## Caenorhabditis elegans abtm-1 – ABC Transporter, Mitochondrial

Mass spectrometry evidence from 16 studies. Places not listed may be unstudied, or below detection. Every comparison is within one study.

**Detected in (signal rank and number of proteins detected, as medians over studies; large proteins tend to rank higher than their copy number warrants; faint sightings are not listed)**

young adult | rank 1300 of 5200 (2 studies, 720 to 2000)
whole animal | rank 1500 of 5500 (2 studies, 1200 to 1800)
whole organism | rank 2100 of 4800 (4 studies, 1300 to 2200)
intestine | rank 1500 of 2200 (1 study)
larva | rank 1900 of 3300 (1 study)
gonad | rank 1800 of 2700 (1 study)
whole body | rank 2500 of 5100 (4 studies, 2100 to 2800)

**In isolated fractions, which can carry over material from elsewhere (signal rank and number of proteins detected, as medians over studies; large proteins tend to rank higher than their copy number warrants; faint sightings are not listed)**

whole animal, polysomes | rank 480 of 2900 (1 study)

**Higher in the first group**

daf-2(e1370) vs wild type, both at day 15 of adulthood [whole adult C. elegans worms]: 2.3x (n=4)
ncl-1 RNAi vs control RNAi at adult day 6 [whole adult Caenorhabditis elegans worms fed E. coli HT115]: 1.5x (n=5)
ncl-1 RNAi vs control RNAi at adult day 12 [whole adult Caenorhabditis elegans worms fed E. coli HT115]: 1.7x (n=5)

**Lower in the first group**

UV-B (60 mJ/cm2, 6 h) vs mock treatment [whole L1 larvae of Caenorhabditis elegans (wild type N2)]: 1.7x (n=5)
UV-B (60 mJ/cm2, 6 h) vs mock treatment [whole L1 larvae of Caenorhabditis elegans lin-52(n771) mutants]: 1.7x (n=5)

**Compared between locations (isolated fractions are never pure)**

gonad vs intestine, single-worm tissue [Caenorhabditis elegans]: 5.3x lower (n=6)
gonad vs intestine, tissue pooled from five worms [Caenorhabditis elegans]: 2.7x lower (n=4)